**Sus scrofa ATP6V0C Uncharacterized protein**

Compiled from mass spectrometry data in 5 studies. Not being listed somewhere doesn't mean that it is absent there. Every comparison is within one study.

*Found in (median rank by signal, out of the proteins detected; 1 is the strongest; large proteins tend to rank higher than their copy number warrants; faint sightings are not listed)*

  cecum [#250 of 3500 (1 study)]
  duodenum [#370 of 3500 (1 study)]
  kidney [#760 of 3300 (1 study)]
  jejunum [#830 of 3500 (1 study)]
  pituitary gland [#1300 of 6400 (1 study)]
  stomach pylorus [#960 of 3000 (1 study)]
  lung [#1600 of 6100 (1 study)]
  caudate nucleus [#1500 of 5100 (1 study)]
  proximal colon [#2000 of 3500 (1 study)]
  cerebral cortex [#3200 of 4600 (1 study)]

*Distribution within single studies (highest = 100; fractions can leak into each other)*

  proximal colon 100, distal colon 93, jejunum 52

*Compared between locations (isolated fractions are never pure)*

  jejunum vs proximal colon [gastrointestinal mucus of adult pig]: 1.9× lower (n=3)